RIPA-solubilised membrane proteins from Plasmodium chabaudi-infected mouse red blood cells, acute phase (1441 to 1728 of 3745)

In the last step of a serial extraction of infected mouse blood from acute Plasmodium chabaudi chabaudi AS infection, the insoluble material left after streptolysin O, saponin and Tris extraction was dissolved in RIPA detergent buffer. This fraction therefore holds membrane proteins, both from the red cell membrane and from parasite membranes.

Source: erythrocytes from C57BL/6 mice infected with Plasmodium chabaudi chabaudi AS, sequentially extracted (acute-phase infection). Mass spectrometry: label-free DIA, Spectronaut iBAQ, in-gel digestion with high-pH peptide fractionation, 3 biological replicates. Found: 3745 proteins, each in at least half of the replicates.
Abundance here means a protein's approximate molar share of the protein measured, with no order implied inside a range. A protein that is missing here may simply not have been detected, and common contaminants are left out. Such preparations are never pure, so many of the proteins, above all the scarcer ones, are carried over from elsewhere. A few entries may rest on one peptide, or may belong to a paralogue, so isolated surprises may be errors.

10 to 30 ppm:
Aaas – Aladin [P58742] from Mus musculus: usual location: nucleus and nuclear pore complex
Abcb8 – Mitochondrial potassium channel ATP-binding subunit [Q9CXJ4] from Mus musculus: usual location: mitochondrion
Abcc5 – ATP-binding cassette sub-family C member 5 [Q9R1X5] from Mus musculus: usual location: basolateral cell membrane and Golgi
Abcd3 – ATP-binding cassette sub-family D member 3 [P55096] from Mus musculus: usual location: peroxisome
Abhd17a – Alpha/beta hydrolase domain-containing protein 17A [Q99JW1] from Mus musculus: usual location: cell membrane and endosome membrane
Acaa1a – 3-ketoacyl-CoA thiolase A, peroxisomal [Q921H8] from Mus musculus: usual location: peroxisome
Acad8 – Isobutyryl-CoA dehydrogenase, mitochondrial [Q9D7B6] from Mus musculus: usual location: mitochondrion
Acot8 – Acyl-coenzyme A thioesterase 8 [P58137] from Mus musculus: usual location: peroxisome
Acp1 – Low molecular weight phosphotyrosine protein phosphatase [Q9D358] from Mus musculus: usual location: cytoplasm
Acsf2 – Medium-chain acyl-CoA ligase ACSF2, mitochondrial [Q8VCW8] from Mus musculus: usual location: mitochondrion
Adam17 – Disintegrin and metalloproteinase domain-containing protein 17 [Q9Z0F8] from Mus musculus: usual location: cell membrane and secreted
Adipor1 – Adiponectin receptor protein 1 [Q91VH1] from Mus musculus: usual location: cell membrane
Aldh3b2 – Aldehyde dehydrogenase family 3 member B2 [E9Q3E1] from Mus musculus: usual location: lipid droplet
Alox5 – Polyunsaturated fatty acid 5-lipoxygenase [P48999] from Mus musculus: usual location: cytoplasm and nucleus
Amfr – E3 ubiquitin-protein ligase AMFR [Q9R049] from Mus musculus: usual location: endoplasmic reticulum
Angpt1 – Angiopoietin-1 [O08538] from Mus musculus: usual location: secreted
Ap1s1 – AP-1 complex subunit sigma-1A [P61967] from Mus musculus: usual location: Golgi and cytoplasmic vesicle membrane
Ap2s1 – AP-2 complex subunit sigma [P62743] from Mus musculus: usual location: cell membrane and membrane
Aph1a – Gamma-secretase subunit APH-1A [Q8BVF7] from Mus musculus: usual location: endoplasmic reticulum and Golgi
Apoh – Beta-2-glycoprotein 1 [Q01339] from Mus musculus: usual location: secreted
Arl1 – ADP-ribosylation factor-like protein 1 [P61211] from Mus musculus: usual location: Golgi and membrane
Arl15 – ADP-ribosylation factor-like protein 15 [Q8BGR6] from Mus musculus
Armcx3 – Armadillo repeat-containing X-linked protein 3 [Q8BHS6] from Mus musculus: usual location: mitochondrion and cytoplasm
Arpc1b – Actin-related protein 2/3 complex subunit 1B [Q9WV32] from Mus musculus: usual location: cytoplasm and cytoskeleton
Atp6ap1 – V-type proton ATPase subunit S1 [Q9R1Q9] from Mus musculus: usual location: endoplasmic reticulum and cytoplasmic vesicle
B4galt1 – Beta-1,4-galactosyltransferase 1 [P15535] from Mus musculus: usual location: Golgi and cell membrane
Bckdk – Branched-chain alpha-ketoacid dehydrogenase kinase [O55028] from Mus musculus: usual location: mitochondrion
Btd – Biotinidase [Q8CIF4] from Mus musculus: usual location: secreted and extracellular space
Carhsp1 – Calcium-regulated heat stable protein 1 [Q9CR86] from Mus musculus: usual location: cytoplasm and p-body
Cask – Peripheral plasma membrane protein CASK [O70589] from Mus musculus: usual location: nucleus and cytoplasm
Cavin1 – Caveolae-associated protein 1 [O54724] from Mus musculus: usual location: membrane and caveola
Ccdc127 – Coiled-coil domain-containing protein 127 [Q3TC33] from Mus musculus
Ccdc90b – Coiled-coil domain-containing protein 90B, mitochondrial [Q8C3X2] from Mus musculus: usual location: mitochondrion
Cct6a – T-complex protein 1 subunit zeta [P80317] from Mus musculus: usual location: cytoplasm
Cd81 – CD81 antigen [P35762] from Mus musculus: usual location: cell membrane and basolateral cell membrane
Chchd2 – Coiled-coil-helix-coiled-coil-helix domain-containing protein 2 [Q9D1L0] from Mus musculus: usual location: nucleus and mitochondrion
Cldnd1 – Claudin domain-containing protein 1 [Q9CQX5] from Mus musculus: usual location: cell junction and tight junction
Clptm1l – Lipid scramblase CLPTM1L [Q8BXA5] from Mus musculus: usual location: endoplasmic reticulum
Copa – Coatomer subunit alpha [Q8CIE6] from Mus musculus: usual location: cytoplasm and Golgi
Copb2 – Coatomer subunit beta' [O55029] from Mus musculus: usual location: cytoplasm and cytosol
Copz1 – Coatomer subunit zeta-1 [P61924] from Mus musculus: usual location: cytoplasm and Golgi
Coq6 – Ubiquinone biosynthesis monooxygenase COQ6, mitochondrial [Q8R1S0] from Mus musculus: usual location: mitochondrion and Golgi
Cox11 – Cytochrome c oxidase assembly protein COX11, mitochondrial [Q6P8I6] from Mus musculus: usual location: mitochondrion
Cryzl2 – Quinone oxidoreductase-like protein 2 [Q3UNZ8] from Mus musculus
Csnk1g3 – Casein kinase I isoform gamma-3 [Q8C4X2] from Mus musculus: usual location: cytoplasm
Csnk2a1 – Casein kinase II subunit alpha [Q60737] from Mus musculus: usual location: nucleus
Ctdnep1 – CTD nuclear envelope phosphatase 1 [Q3TP92] from Mus musculus: usual location: endoplasmic reticulum and nucleus
Ctdspl – CTD small phosphatase-like protein [P58465] from Mus musculus: usual location: nucleus
Cttn – Src substrate cortactin [Q60598] from Mus musculus: usual location: cytoplasm and cytoskeleton
Dag1 – Dystroglycan 1 [Q62165] from Mus musculus: usual location: secreted and extracellular space
Dars1 – Aspartate--tRNA ligase, cytoplasmic [Q922B2] from Mus musculus: usual location: cytoplasm
Dcakd – Dephospho-CoA kinase domain-containing protein [Q8BHC4] from Mus musculus
Ddrgk1 – DDRGK domain-containing protein 1 [Q80WW9] from Mus musculus: usual location: endoplasmic reticulum
Dnaja2 – DnaJ homolog subfamily A member 2 [Q9QYJ0] from Mus musculus: usual location: membrane
Dnajb1 – DnaJ homolog subfamily B member 1 [Q9QYJ3] from Mus musculus: usual location: cytoplasm and nucleus
Dnajb2 – DnaJ homolog subfamily B member 2 [Q9QYI5] from Mus musculus: usual location: cytoplasm and nucleus
Dnajc10 – DnaJ homolog subfamily C member 10 [Q9DC23] from Mus musculus: usual location: endoplasmic reticulum
Dolpp1 – Dolichyldiphosphatase 1 [Q9JMF7] from Mus musculus: usual location: endoplasmic reticulum
Ecsit – Evolutionarily conserved signaling intermediate in Toll pathway, mitochondrial [Q9QZH6] from Mus musculus: usual location: cytoplasm and nucleus
Edc4 – Enhancer of mRNA-decapping protein 4 [Q3UJB9] from Mus musculus: usual location: cytoplasm and p-body
Eef2 – Elongation factor 2 [P58252] from Mus musculus: usual location: cytoplasm and nucleus
Ehbp1l1 – EH domain-binding protein 1-like protein 1 [Q99MS7] from Mus musculus: usual location: endosome and recycling endosome
Ehd4 – EH domain-containing protein 4 [Q9EQP2] from Mus musculus: usual location: early endosome membrane and recycling endosome membrane
Eif4a1 – Eukaryotic initiation factor 4A-I [P60843] from Mus musculus: usual location: cytoplasm and perinuclear region
Eif5a – Eukaryotic translation initiation factor 5A-1 [P63242] from Mus musculus: usual location: cytoplasm and nucleus
Elmod2 – ELMO domain-containing protein 2 [Q8BGF6] from Mus musculus
Elovl1 – Very long chain fatty acid elongase 1 [Q9JLJ5] from Mus musculus: usual location: endoplasmic reticulum
Erap1 – Endoplasmic reticulum aminopeptidase 1 [Q9EQH2] from Mus musculus: usual location: endoplasmic reticulum
Ero1a – ERO1-like protein alpha [Q8R180] from Mus musculus: usual location: endoplasmic reticulum and Golgi
Evi2b – Protein EVI2B [Q8VD58] from Mus musculus: usual location: membrane
Fbxl20 – F-box/LRR-repeat protein 20 [Q9CZV8] from Mus musculus: usual location: cytoplasm
Fmr1 – Fragile X messenger ribonucleoprotein 1 [P35922] from Mus musculus: usual location: cytoplasm and cytoplasmic ribonucleoprotein granule
Fn1 – Fibronectin [P11276] from Mus musculus: usual location: secreted and extracellular space
Fut8 – Alpha-(1,6)-fucosyltransferase [Q9WTS2] from Mus musculus: usual location: Golgi
Fxr2 – RNA-binding protein FXR2 [Q9WVR4] from Mus musculus: usual location: cytoplasm and cytoplasmic ribonucleoprotein granule
Fxyd5 – FXYD domain-containing ion transport regulator 5 [P97808] from Mus musculus: usual location: cell membrane and basolateral cell membrane
Gars1 – Glycine--tRNA ligase [Q9CZD3] from Mus musculus: usual location: cytoplasm and mitochondrion
Gda – Guanine deaminase [Q9R111] from Mus musculus
Gimap1 – GTPase IMAP family member 1 [P70224] from Mus musculus: usual location: endoplasmic reticulum and Golgi
Glg1 – Golgi apparatus protein 1 [Q61543] from Mus musculus: usual location: cell membrane and Golgi
Gmfb – Glia maturation factor beta [Q9CQI3] from Mus musculus
Gmps – GMP synthase [glutamine-hydrolyzing] [Q3THK7] from Mus musculus: usual location: cytoplasm and cytosol
Golim4 – Golgi integral membrane protein 4 [Q8BXA1] from Mus musculus: usual location: Golgi and endosome membrane
Gosr1 – Golgi SNAP receptor complex member 1 [O88630] from Mus musculus: usual location: Golgi
Gpaa1 – GPI-anchor transamidase component GPAA1 [Q9WTK3] from Mus musculus: usual location: endoplasmic reticulum
Grhpr – Glyoxylate reductase/hydroxypyruvate reductase [Q91Z53] from Mus musculus
Grk6 – G protein-coupled receptor kinase 6 [O70293] from Mus musculus: usual location: membrane
Guf1 – Translation factor Guf1, mitochondrial [Q8C3X4] from Mus musculus: usual location: mitochondrion
H1-1 – Histone H1.1 [P43275] from Mus musculus: usual location: nucleus and chromosome
H1-3 – Histone H1.3 [P43277] from Mus musculus: usual location: nucleus and chromosome
Hars1 – Histidine--tRNA ligase, cytoplasmic [Q61035] from Mus musculus: usual location: cytoplasm
Hint2 – Adenosine 5'-monophosphoramidase HINT2 [Q9D0S9] from Mus musculus: usual location: mitochondrion
Hnrnpf – Heterogeneous nuclear ribonucleoprotein F [Q9Z2X1] from Mus musculus: usual location: nucleus and nucleoplasm
Hpcal1 – Hippocalcin-like protein 1 [P62748] from Mus musculus: usual location: membrane
Hscb – Iron-sulfur cluster co-chaperone protein HscB [Q8K3A0] from Mus musculus: usual location: cytoplasm and mitochondrion
Hsd3b7 – 3 beta-hydroxysteroid dehydrogenase type 7 [Q9EQC1] from Mus musculus: usual location: endoplasmic reticulum
Hsp90aa1 – Heat shock protein HSP 90-alpha [P07901] from Mus musculus: usual location: nucleus and cytoplasm
Hspa13 – Heat shock 70 kDa protein 13 [Q8BM72] from Mus musculus: usual location: microsome and endoplasmic reticulum
Icam2 – Intercellular adhesion molecule 2 [P35330] from Mus musculus: usual location: membrane and cell projection
Ifnar2 – Interferon alpha/beta receptor 2 [O35664] from Mus musculus: usual location: cell membrane and secreted
Ilk – Scaffold protein ILK [O55222] from Mus musculus: usual location: cell junction and focal adhesion
Inpp5b – Type II inositol 1,4,5-trisphosphate 5-phosphatase [Q8K337] from Mus musculus: usual location: cytoplasm and cytosol
Irag2 – Inositol 1,4,5-triphosphate receptor associated 2 [Q60664] from Mus musculus: usual location: cytoplasm and endoplasmic reticulum
Iscu – Iron-sulfur cluster assembly enzyme ISCU [Q9D7P6] from Mus musculus: usual location: mitochondrion
Itgb5 – Integrin beta-5 [O70309] from Mus musculus: usual location: cell membrane
Jagn1 – Protein jagunal homolog 1 [Q5XKN4] from Mus musculus: usual location: endoplasmic reticulum
Kars1 – Lysine--tRNA ligase [Q99MN1] from Mus musculus: usual location: cytoplasm and cytosol
Kcnn4 – Intermediate conductance calcium-activated potassium channel protein 4 [O89109] from Mus musculus: usual location: cell membrane and cell projection
Krtcap2 – Dolichyl-diphosphooligosaccharide--protein glycosyltransferase subunit KCP2 [Q5RL79] from Mus musculus: usual location: endoplasmic reticulum
Lars2 – Probable leucine--tRNA ligase, mitochondrial [Q8VDC0] from Mus musculus: usual location: mitochondrion
Layn – Layilin [Q8C351] from Mus musculus: usual location: membrane
Lbr – Delta(14)-sterol reductase LBR [Q3U9G9] from Mus musculus: usual location: nucleus and cytoplasm
Ldha – L-lactate dehydrogenase A chain [P06151] from Mus musculus: usual location: cytoplasm
Lrrc1 – Leucine-rich repeat-containing protein 1 [Q80VQ1] from Mus musculus: usual location: cytoplasm and membrane
Lrrc8a – Volume-regulated anion channel subunit LRRC8A [Q80WG5] from Mus musculus: usual location: cell membrane and lysosome
Lrrc8d – Volume-regulated anion channel subunit LRRC8D [Q8BGR2] from Mus musculus: usual location: cell membrane and endoplasmic reticulum
Ly6g6c – Lymphocyte antigen 6 complex locus protein G6c [Q9Z1Q4] from Mus musculus: usual location: cell membrane
Maip1 – m-AAA protease-interacting protein 1, mitochondrial [Q8BHE8] from Mus musculus: usual location: mitochondrion
Mcat – Malonyl-CoA-acyl carrier protein transacylase, mitochondrial [Q8R3F5] from Mus musculus: usual location: mitochondrion
Mgat2 – Alpha-1,6-mannosyl-glycoprotein 2-beta-N-acetylglucosaminyltransferase [Q921V5] from Mus musculus: usual location: Golgi
Mgll – Monoglyceride lipase [O35678] from Mus musculus: usual location: cytoplasm and cytosol
Mia2 – Melanoma inhibitory activity protein 2 [Q91ZV0] from Mus musculus: usual location: endoplasmic reticulum
Mospd2 – Motile sperm domain-containing protein 2 [Q9CWP6] from Mus musculus: usual location: endoplasmic reticulum
Mrpl20 – Large ribosomal subunit protein bL20m [Q9CQL4] from Mus musculus: usual location: mitochondrion
Mrps15 – Small ribosomal subunit protein uS15m [Q9DC71] from Mus musculus: usual location: mitochondrion
Mrps17 – Small ribosomal subunit protein uS17m [Q9CQE3] from Mus musculus: usual location: mitochondrion
Mrps2 – Small ribosomal subunit protein uS2m [Q924T2] from Mus musculus: usual location: mitochondrion
Mrps31 – Small ribosomal subunit protein mS31 [Q61733] from Mus musculus: usual location: mitochondrion
Mrps6 – Small ribosomal subunit protein bS6m [P58064] from Mus musculus: usual location: mitochondrion
Mrps9 – Small ribosomal subunit protein uS9m [Q9D7N3] from Mus musculus: usual location: mitochondrion
Mrs2 – Magnesium transporter MRS2 homolog, mitochondrial [Q5NCE8] from Mus musculus: usual location: mitochondrion
Mtfp1 – Mitochondrial fission process protein 1 [Q9CRB8] from Mus musculus: usual location: mitochondrion
Ndufa4 – Cytochrome c oxidase subunit NDUFA4 [Q62425] from Mus musculus: usual location: mitochondrion
Ndufaf3 – NADH dehydrogenase [ubiquinone] 1 alpha subcomplex assembly factor 3 [Q9JKL4] from Mus musculus: usual location: nucleus and mitochondrion
Ndufaf4 – NADH dehydrogenase [ubiquinone] 1 alpha subcomplex assembly factor 4 [Q9D1H6] from Mus musculus: usual location: mitochondrion and membrane
Ndufaf7 – Protein arginine methyltransferase NDUFAF7, mitochondrial [Q9CWG8] from Mus musculus: usual location: mitochondrion
Ngp – Neutrophilic granule protein [O08692] from Mus musculus: usual location: secreted and cytoplasmic granule
Nif3l1 – NIF3-like protein 1 [Q9EQ80] from Mus musculus: usual location: cytoplasm and nucleus
Nipsnap1 – Protein NipSnap homolog 1 [O55125] from Mus musculus: usual location: mitochondrion
Nudt19 – Acyl-coenzyme A diphosphatase NUDT19 [P11930] from Mus musculus: usual location: peroxisome
Oas1a – 2'-5'-oligoadenylate synthase 1A [P11928] from Mus musculus: usual location: cytoplasm and mitochondrion
OAT – Ornithine aminotransferase [Q4XWV5] from Plasmodium chabaudi: usual location: cytoplasm
Orai1 – Calcium release-activated calcium channel protein 1 [Q8BWG9] from Mus musculus: usual location: cell membrane and basolateral cell membrane
Oxsr1 – Serine/threonine-protein kinase OSR1 [Q6P9R2] from Mus musculus: usual location: cytoplasm
P2ry1 – P2Y purinoceptor 1 [P49650] from Mus musculus: usual location: cell membrane
Pa2g4 – Proliferation-associated protein 2G4 [P50580] from Mus musculus: usual location: cytoplasm and nucleus
Pam16 – Mitochondrial import inner membrane translocase subunit TIM16 [Q9CQV1] from Mus musculus: usual location: mitochondrion
Panx1 – Pannexin-1 [Q9JIP4] from Mus musculus: usual location: cell membrane and endoplasmic reticulum
Park7 – Parkinson disease protein 7 homolog [Q99LX0] from Mus musculus: usual location: cell membrane and cytoplasm
Pcbp1 – Poly(rC)-binding protein 1 [P60335] from Mus musculus: usual location: nucleus and cytoplasm
PCHAS_0100500 – fam-a protein from Plasmodium chabaudi
PCHAS_0111800 – nucleolar GTP-binding protein 1, putative from Plasmodium chabaudi
PCHAS_0113100 – major facilitator superfamily-related transporter, putative from Plasmodium chabaudi
PCHAS_0200051 – conserved Plasmodium protein, unknown function from Plasmodium chabaudi
PCHAS_0203200 – secreted ookinete protein, putative from Plasmodium chabaudi
PCHAS_0206500 – heptatricopeptide repeat and RAP domain-containing protein, putative from Plasmodium chabaudi
PCHAS_0306600 – merozoite surface protein 4/5, putative from Plasmodium chabaudi
PCHAS_0310200 – ras-related protein Rab-5A, putative from Plasmodium chabaudi
PCHAS_0313000 – T-complex protein 1 subunit theta, putative from Plasmodium chabaudi
PCHAS_0313100 – protein transport protein SEC31, putative from Plasmodium chabaudi
PCHAS_0402700 – HAD superfamily protein, putative from Plasmodium chabaudi
PCHAS_0408500 – asparagine synthetase [glutamine-hydrolyzing], putative from Plasmodium chabaudi
PCHAS_0505700 – endomembrane protein 70, putative from Plasmodium chabaudi
PCHAS_0509300 – Eps15-like protein, putative from Plasmodium chabaudi
PCHAS_0513500 – LEM3/CDC50 family protein, putative from Plasmodium chabaudi
PCHAS_0517100 – early transcribed membrane protein from Plasmodium chabaudi
PCHAS_0517900 – Sec1 family protein, putative from Plasmodium chabaudi
PCHAS_0522700 – transmembrane emp24 domain-containing protein, putative from Plasmodium chabaudi
PCHAS_0615000 – LITAF-like zinc finger protein, putative from Plasmodium chabaudi
PCHAS_0615700 – conserved protein, unknown function from Plasmodium chabaudi
PCHAS_0619600 – apoptosis-inducing factor, putative from Plasmodium chabaudi
PCHAS_0719200 – 2-oxoglutarate dehydrogenase E1 component, putative from Plasmodium chabaudi
PCHAS_0719700 – phosphatidylglycerophosphate synthase, putative from Plasmodium chabaudi
PCHAS_0721400 – zinc finger protein, putative from Plasmodium chabaudi
PCHAS_0805000 – conserved Plasmodium protein, unknown function from Plasmodium chabaudi
PCHAS_0807400 – stomatin-like protein, putative from Plasmodium chabaudi
PCHAS_0815500 – phospholipid or glycerol acyltransferase, putative from Plasmodium chabaudi
PCHAS_0816000 – major facilitator superfamily-related transporter, putative from Plasmodium chabaudi
PCHAS_0816700 – ATP-dependent 6-phosphofructokinase, putative from Plasmodium chabaudi
PCHAS_0832100 – elongation factor Tu, putative from Plasmodium chabaudi
PCHAS_0836500 – conserved Plasmodium protein, unknown function from Plasmodium chabaudi
PCHAS_0903000 – translocon component PTEX88, putative from Plasmodium chabaudi
PCHAS_0905800 – succinyl-CoA synthetase alpha subunit, putative from Plasmodium chabaudi
PCHAS_0914400 – heat shock protein 90, putative from Plasmodium chabaudi
PCHAS_0915800 – ATP-dependent zinc metalloprotease FTSH, putative from Plasmodium chabaudi
PCHAS_0917900 – serine/threonine protein kinase, putative from Plasmodium chabaudi
PCHAS_0936900 – CRA domain-containing protein, putative from Plasmodium chabaudi
PCHAS_0938100 – erythrocyte membrane antigen 1 from Plasmodium chabaudi
PCHAS_1003500 – 6-cysteine protein P41, putative from Plasmodium chabaudi
PCHAS_1022800 – 40S ribosomal protein S25, putative from Plasmodium chabaudi
PCHAS_1023300 – surface protein P113, putative from Plasmodium chabaudi
PCHAS_1033300 – ER membrane protein complex subunit 2, putative from Plasmodium chabaudi
PCHAS_1041400 – fam-a protein from Plasmodium chabaudi
PCHAS_1041500 – lysophospholipase, putative from Plasmodium chabaudi
PCHAS_1111000 – inositol-3-phosphate synthase, putative from Plasmodium chabaudi
PCHAS_1117100 – LMBR1 domain-containing protein, putative from Plasmodium chabaudi
PCHAS_1123800 – conserved Plasmodium protein, unknown function from Plasmodium chabaudi
PCHAS_1127800 – amino acid transporter AAT1, putative from Plasmodium chabaudi
PCHAS_1209800 – dolichyl-phosphate-mannose--protein mannosyltransferase, putative from Plasmodium chabaudi
PCHAS_1219900 – Cg8 protein, putative from Plasmodium chabaudi
PCHAS_1235100 – FoP domain-containing protein, putative from Plasmodium chabaudi
PCHAS_1235800 – single-stranded DNA-binding protein, putative from Plasmodium chabaudi
PCHAS_1302400 – fam-a protein from Plasmodium chabaudi
PCHAS_1304800 – vacuole membrane protein 1, putative from Plasmodium chabaudi
PCHAS_1306000 – thioredoxin peroxidase 1, putative from Plasmodium chabaudi
PCHAS_1311000 – heat shock protein 90, putative from Plasmodium chabaudi
PCHAS_1334300 – 26S proteasome regulatory subunit RPN2, putative from Plasmodium chabaudi
PCHAS_1339200 – diacylglycerol kinase, putative from Plasmodium chabaudi
PCHAS_1343300 – plasmepsin V, putative from Plasmodium chabaudi
PCHAS_1350400 – RNA-binding protein, putative from Plasmodium chabaudi
PCHAS_1359800 – aconitate hydratase, putative from Plasmodium chabaudi
PCHAS_1367900 – conserved Plasmodium protein, unknown function from Plasmodium chabaudi
PCHAS_1400600 – lysophospholipase, putative from Plasmodium chabaudi
PCHAS_1440300 – phospholipid-transporting ATPase, putative from Plasmodium chabaudi
PCHAS_1442500 – conserved Plasmodium protein, unknown function from Plasmodium chabaudi
PCHAS_1446300 – T-complex protein 1 subunit gamma, putative from Plasmodium chabaudi
PCHAS_1447600 – protein transport protein SEC13, putative from Plasmodium chabaudi
PCHAS_1454500 – periodic tryptophan protein 1, putative from Plasmodium chabaudi
Pcmt1 – Protein-L-isoaspartate(D-aspartate) O-methyltransferase [P23506] from Mus musculus: usual location: cytoplasm and cytosol
Pde5a – cGMP-specific 3',5'-cyclic phosphodiesterase [Q8CG03] from Mus musculus
Pdzd8 – PDZ domain-containing protein 8 [B9EJ80] from Mus musculus: usual location: endoplasmic reticulum
Pex14 – Peroxisomal membrane protein PEX14 [Q9R0A0] from Mus musculus: usual location: peroxisome
Pgs1 – CDP-diacylglycerol--glycerol-3-phosphate 3-phosphatidyltransferase, mitochondrial [Q8BHF7] from Mus musculus: usual location: mitochondrion
Pigk – GPI-anchor transamidase [Q9CXY9] from Mus musculus: usual location: endoplasmic reticulum
Pitpnb – Phosphatidylinositol transfer protein beta isoform [P53811] from Mus musculus: usual location: Golgi and endoplasmic reticulum
Pkm – Pyruvate kinase PKM [P52480] from Mus musculus: usual location: cytoplasm and nucleus
Plek – Pleckstrin [Q9JHK5] from Mus musculus
Psma5 – Proteasome subunit alpha type-5 [Q9Z2U1] from Mus musculus: usual location: cytoplasm and nucleus
Ptpmt1 – Phosphatidylglycerophosphatase and protein-tyrosine phosphatase 1 [Q66GT5] from Mus musculus: usual location: mitochondrion
Ptprc – Receptor-type tyrosine-protein phosphatase C [P06800] from Mus musculus: usual location: cell membrane and membrane raft
Pxmp4 – Peroxisomal membrane protein 4 [Q9JJW0] from Mus musculus: usual location: peroxisome
Q8R092 – Protein C1orf43 homolog from Mus musculus: usual location: membrane and Golgi
Rab12 – Ras-related protein Rab-12 [P35283] from Mus musculus: usual location: recycling endosome membrane and lysosome
Rab38 – Ras-related protein Rab-38 [Q8QZZ8] from Mus musculus: usual location: cell membrane and cytoplasmic vesicle
Rab3d – Ras-related protein Rab-3D [P35276] from Mus musculus: usual location: cell membrane
Rab3gap2 – Rab3 GTPase-activating protein non-catalytic subunit [Q8BMG7] from Mus musculus: usual location: cytoplasm and endoplasmic reticulum
Rab4a – Ras-related protein Rab-4A [P56371] from Mus musculus: usual location: membrane and cytoplasm
Rab5if – GEL complex subunit OPTI [Q9CQT9] from Mus musculus: usual location: endoplasmic reticulum and mitochondrion
Rdh13 – Retinol dehydrogenase 13 [Q8CEE7] from Mus musculus: usual location: mitochondrion
Reep2 – Receptor expression-enhancing protein 2 [Q8VCD6] from Mus musculus: usual location: membrane
Rint1 – RAD50-interacting protein 1 [Q8BZ36] from Mus musculus: usual location: cytoplasm and endoplasmic reticulum
Ripor3 – RIPOR family member 3 [A1L3T7] from Mus musculus
Rnf123 – E3 ubiquitin-protein ligase RNF123 [Q5XPI3] from Mus musculus: usual location: cytoplasm
Rpl36a – Large ribosomal subunit protein eL42 [P83882] from Mus musculus: usual location: cytoplasm
Rps12 – Small ribosomal subunit protein eS12 [P63323] from Mus musculus: usual location: nucleus and nucleolus
Rps15 – Small ribosomal subunit protein uS19 [P62843] from Mus musculus: usual location: cytoplasm
Rps23 – Small ribosomal subunit protein uS12 [P62267] from Mus musculus: usual location: cytoplasm and cytosol
Rps24 – Small ribosomal subunit protein eS24 [P62849] from Mus musculus: usual location: cytoplasm and nucleus
Rps26 – Small ribosomal subunit protein eS26 [P62855] from Mus musculus: usual location: cytoplasm and cytosol
Rpsa – Small ribosomal subunit protein uS2 [P14206] from Mus musculus: usual location: cell membrane and cytoplasm
Rtcb – RNA-splicing ligase RtcB homolog [Q99LF4] from Mus musculus: usual location: nucleus and cytoplasm
Sco2 – Protein SCO2 homolog, mitochondrial [Q8VCL2] from Mus musculus: usual location: mitochondrion
Sec61g – Protein transport protein Sec61 subunit gamma [P60060] from Mus musculus: usual location: endoplasmic reticulum
Sel1l – Protein sel-1 homolog 1 [Q9Z2G6] from Mus musculus: usual location: endoplasmic reticulum
Serbp1 – SERPINE1 mRNA-binding protein 1 [Q9CY58] from Mus musculus: usual location: cytoplasm and nucleus
Sh3glb1 – Endophilin-B1 [Q9JK48] from Mus musculus: usual location: cytoplasm and Golgi
Slc39a11 – Zinc transporter ZIP11 [Q8BWY7] from Mus musculus: usual location: cell membrane and nucleus
Slfn14 – Protein SLFN14 [V9GXG1] from Mus musculus: usual location: nucleus
Snap29 – Synaptosomal-associated protein 29 [Q9ERB0] from Mus musculus: usual location: cytoplasm and Golgi
Sppl2b – Signal peptide peptidase-like 2B [Q3TD49] from Mus musculus: usual location: cell membrane and Golgi
Stard3nl – STARD3 N-terminal-like protein [Q9DCI3] from Mus musculus: usual location: late endosome membrane
Stk16 – Serine/threonine-protein kinase 16 [O88697] from Mus musculus: usual location: cytoplasm and perinuclear region
Stx6 – Syntaxin-6 [Q9JKK1] from Mus musculus: usual location: Golgi and recycling endosome membrane
Suox – Sulfite oxidase, mitochondrial [Q8R086] from Mus musculus: usual location: mitochondrion
Susd6 – Sushi domain-containing protein 6 [Q8BGE4] from Mus musculus: usual location: membrane
Taco1 – Translational activator of cytochrome c oxidase 1 [Q8K0Z7] from Mus musculus: usual location: mitochondrion
Tbxa2r – Thromboxane A2 receptor [P30987] from Mus musculus: usual location: cell membrane
Tgm2 – Protein-glutamine gamma-glutamyltransferase 2 [P21981] from Mus musculus: usual location: cytoplasm and cytosol
Thg1l – Probable tRNA(His) guanylyltransferase [Q9CY52] from Mus musculus: usual location: cytoplasm and mitochondrion
Timm21 – Mitochondrial import inner membrane translocase subunit Tim21 [Q8CCM6] from Mus musculus: usual location: mitochondrion
Tln1 – Talin-1 [P26039] from Mus musculus: usual location: cell projection and ruffle membrane
Tm9sf1 – Transmembrane 9 superfamily member 1 [Q9DBU0] from Mus musculus: usual location: lysosome and cytoplasmic vesicle
Tmc6 – Transmembrane channel-like protein 6 [Q7TN60] from Mus musculus: usual location: endoplasmic reticulum
Tmc8 – Transmembrane channel-like protein 8 [Q7TN58] from Mus musculus: usual location: endoplasmic reticulum and Golgi
Tmem179b – Transmembrane protein 179B [Q9CY24] from Mus musculus: usual location: membrane
Tmem186 – Transmembrane protein 186 [Q9CR76] from Mus musculus: usual location: mitochondrion
Tmpo – Lamina-associated polypeptide 2, isoforms beta/delta/epsilon/gamma [Q61029] from Mus musculus: usual location: nucleus and chromosome
Tmtc3 – Protein O-mannosyl-transferase TMTC3 [Q8BRH0] from Mus musculus: usual location: membrane and endoplasmic reticulum
Tspan6 – Tetraspanin-6 [O70401] from Mus musculus: usual location: membrane
Tubb5 – Tubulin beta-5 chain [P99024] from Mus musculus: usual location: cytoplasm and cytoskeleton
Ube2o – (E3-independent) E2 ubiquitin-conjugating enzyme UBE2O [Q6ZPJ3] from Mus musculus: usual location: cytoplasm and nucleus
Ugp2 – UTP--glucose-1-phosphate uridylyltransferase [Q91ZJ5] from Mus musculus: usual location: cytoplasm
Uqcc1 – Ubiquinol-cytochrome c reductase complex assembly factor 1 [Q9CWU6] from Mus musculus: usual location: mitochondrion and cytoplasmic vesicle
Vat1 – Synaptic vesicle membrane protein VAT-1 homolog [Q62465] from Mus musculus: usual location: cytoplasm and mitochondrion
Yars1 – Tyrosine--tRNA ligase, cytoplasmic [Q91WQ3] from Mus musculus: usual location: cytoplasm and nucleus
Yipf4 – Protein YIPF4 [Q8C407] from Mus musculus: usual location: Golgi
Zc3hav1 – Zinc finger CCCH-type antiviral protein 1 [Q3UPF5] from Mus musculus: usual location: cytoplasm and nucleus
Zfpl1 – Zinc finger protein-like 1 [Q9DB43] from Mus musculus: usual location: Golgi